## Danio rerio eml4 (Uncharacterized protein)

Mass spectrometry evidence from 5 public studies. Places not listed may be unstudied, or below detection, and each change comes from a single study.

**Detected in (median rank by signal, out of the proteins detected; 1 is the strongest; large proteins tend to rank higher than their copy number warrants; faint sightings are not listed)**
  embryo | no. 1200 of 7700 (1 study)
  larval trunk | no. 1200 of 5700 (1 study)
  larva | no. 1900 of 6000 (1 study)
  liver | no. 2200 of 5200 (1 study)
  sperm | no. 2800 of 4700 (1 study)